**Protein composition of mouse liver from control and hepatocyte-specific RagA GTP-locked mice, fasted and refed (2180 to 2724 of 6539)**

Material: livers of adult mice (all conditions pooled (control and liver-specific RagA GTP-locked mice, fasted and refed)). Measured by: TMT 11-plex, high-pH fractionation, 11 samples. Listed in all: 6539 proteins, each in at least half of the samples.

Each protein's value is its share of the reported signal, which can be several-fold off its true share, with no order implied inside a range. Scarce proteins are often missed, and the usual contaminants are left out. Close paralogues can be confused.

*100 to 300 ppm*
Abcb10
Abcc9
Abcf2
Acot8
Adi1
Afg2a
Agpat2
Alg5
Arf6
Arfgap1
Arl8b
Arvcf
Atp6v0a1
C2cd2l
C8a
Carhsp1
Casp8
Cavin1
Ccdc25
Cd38
Cfi
Ciapin1
Cisd2
Cisd3
Coq3
Creld2
Csnk1a1
Cyp20a1
Cyp2c54
Dap
Derl1
Dhrs11
Diaph2
Drg2
Dync1li2
Ecm1
Ehd4
Eif2b1
Eif3f
Eif4g3
Elob
Emc2
Eml2
Fabp4
Fam114a2
Fam98a
Fau
Fn3krp
Fyco1
Galk2
Hnrnph1
Hs1bp3
Hsd3b7
Ighg/Ighg2a
Ik
Inpp5b
Itgb2
Lamb2
Lgals8
Lmf1
Lpgat1
Lrrc40
Lypla1
Macrod1
Man2b2
Man2c1
Map2k3
Mat2a
Memo1
Mocs3
Mpi
Mrpl3
Mrpl41
Mrps35
Mycbp
Naa10
Naa50
Nck1
Ndufaf1
Ndufs7
Ndufs8
Nid2
Nme1
Nmi
Nudt5
Papss1
Pcmt1
Pex14
Pgghg
Phkg2
Pigs
Pik3ap1
Pir
Plekha5
Plvap
Polr2a
Prcp
Prkaa1
Prkacb
Prox1
Psme3
Ptbp3
Ptms
Q8VE95 – UPF0598 protein C8orf82 homolog
Rad23b
Rbm28
Rcn1
Sfxn5
Sgta
Sin3a
Smarcd2
Snrpa
Ssrp1
Stard5
Stat2
Stat6
Tap2
Tial1
Tmed9
Tnc
Tsn
Tstd1
Ttc7a
Txndc12
Ube3c
Ubr2
Ubxn1
Ufm1
Ufsp2
Ugt3a1
Vps11
Wasl
Yme1l1
Znf638

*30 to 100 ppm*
Aars2
Aarsd1
Abhd12
Abhd16a
Abhd4
Ablim1
Acmsd
Acot7
Acot9/Acot10
Acox3
Acp5
Acta1
Acyp1
Ada
Ado
Afm
Agt
Ahctf1
Aifm2
Akap13
Akap8
Alas1
Aldoc
Amfr
Ap2s1
Apip
Apoa5
Apoo
Appl2
Aqr
Arf5
Arfgef1
Arhgap35
Arhgef7
Armt1
Arrb1
Ascc1
Atox1
Atp5if1
Bag5
Bdh2
Bgn
Bnip1
Brd4
C1s1/C1s2
Ca14
Camsap3
Cask
Cavin2
Ccdc51
Ccz1
Cdc40
Cdk5
Cemip2
Ces2c
Cherp
Chm
Chmp4b
Chp1
Clcc1
Col4a2
Cops7a
Coq5
Coq8b
Cpn2
Cpsf2
Cr1l
Creg1
Crk
Cryzl1
Cstb
Cstf2
Ctr9
Ctsf
Cwf19l1
Cxadr
Cyp2c40
Cyp2c68
Cyp39a1
Czib
Dag1
Dctn3
Deptor
Dhx16
Dhx30
Dnajb6
Dnajc19
Dnajc2
Dnajc8
Ebp
Edc4
Eef1e1
Eif4e
Eif6
Elac2
Eloa
Emc7
Emc8
Emilin1
Epb41l1
Erbin
Exoc1
Exosc10
F9
Fam210a
Fam83h
Fam91a1
Fbxo3
Fcho2
Fgl1
Fhod1
Fip1l1
Gas2
Gatm
Gbp2
Gbp9
Gfm2
Gga1
Ggact
Gjb1
Glb1
Glrx
Glyr1
Gm20498
Gmppb
Gna13
Golph3
Gprin3
Gripap1
Gtf2f2
Gtpbp4
Gucy1b1
Gyg1
Gys1
H2-Q10
H2ax
Hars2
Hdac2
Hdgfl2
Hdhd2
Heatr1
Hectd3
Hgs
Hip1
Hist2h2aa1/H2ac20
Hmgn2
Hnrnpdl
Hook3
Hras
Hspb1
Idnk
Ifi204
Ighg1
Ighg3
Il6st
Inf2
Inpp1
Ipo4
Ipo7
Itsn2
Kank1
Kgd4
Kif1c
Kif21a
Kpna3
L3hypdh
Lcat
Lclat1
Lgals1
Lifr
Llgl2
Lpin1
Luc7l2
Lum
Lyplal1
Magoh
Magt1
Map2k4
Map3k5
Mapk3
Mapk9
Mapkapk2
Mat2b
Mbl1
Mbnl1
Mcee
Metap1
Mgat1
Mindy1
Mink1
Mios
Mlxipl
Mmab
Mrpl1
Mrpl28
Mrpl38
Mrpl39
Mrps15
Mrps22
Mrps23
Mrps30
Mrps31
Mrps9
Mtif2
Mtnd1
Mtx1
Mvd
Myl6
Nae1
Nagk
Ndufa6
Ndufb11
Ndufb7
Ndufs6
Nek9
Niban1
Nipsnap2
Nme3
Nmnat1
Nmral1
Nmt2
Npl
Nr3c1
Nudcd1
Nudt2
Odr4
Opa3
Optn
Ormdl2
Osbpl9
Otud4
Oxnad1
Oxsr1
Palmd
Pank1
Pard3
Parl
Parp14
Pcmtd1
Pcna
Pcnp
Pde2a
Pef1
Pfkm
Pgls
Phf3
Pi4k2a
Pigt
Pik3r4
Pip4k2b
Pkp4
Plcg1
Plrg1
Poldip3
Ppat
Ppif
Ppm1f
Ppm1k
Ppp2r2a
Ppp2r5a
Ppp2r5d
Ppp6r3
Prelp
Prkaa2
Prkra
Prp4k
Prpf31
Prpsap1
Psmd9
Pspc1
Ptgs1
Ptk2
Pum1
Pxn
Pym1
Q91Z58 – Uncharacterized protein C6orf132 homolog
Qsox1
Rab32
Rab35
Rab43
Rabep1
Rad23a
Ranbp3
Rars2
Rasip1
Rbbp9
Rbm10
Rbm25
Rdh14
Rhog
Rmnd1
Rnf123
Rprd1b
Rps18
Rps26
Rps27l
Rras
Rtn4ip1
Rusf1
Sat2
Scamp3
Scd1
Sdf4
Sec24b
Sephs1
Septin4
Septin8
Serpina3n
Serpind1
Sf1
Sf3b6
Sh3bgrl2
Sigmar1
Sirt2
Sirt5
Skic8
Skt
Slain2
Slc22a1
Slc25a16
Slc35a3
Slc3a2
Slc6a12
Slc9a3r2
Snrnp70
Sntb2
Snx27
Snx4
Spart
Spast
Sra1
Srp19
Srp9
Srsf10
Srsf3
Srsf4
Stom
Sts
Sugct
Sult2a5
Sun2
Sympk
Tap1
Tapbp
Tars2
Tars3
Tbc1d8b
Tfip11
Tfrc
Tgoln1/Tgoln2
Tgtp2/Tgtp1
Thoc2
Thumpd1
Thumpd3
Timm10
Timm23
Timm50
Timm9
Tinagl1
Tm9sf2
Tmed5
Tmx1
Tmx3
Tnpo3
Tns2
Tom1
Tomm40
Top3b
Trappc13
Trim14
Trim25
Triobp
Trip4
Trnt1
Trrap
Tsc2
Ttc1
Txnrd3
Uap1
Uap1l1
Uba3
Ube2o
Ube2r2
Ube4b
Ubfd1
Ubr5
Ubxn6
Uchl3/Uchl4
Vamp7
Vamp8
Vasp
Vps26b
Vps45
Vps8
Wapl
Wdr81
Wdr89
Wdtc1
Wipi2
Wnk1
Xpo5
Xrcc6
Yars2
Ylpm1
Zc3h11a
Zc3h14
Zc3h18
Zdhhc5
Znf598
Znfx1
Zw10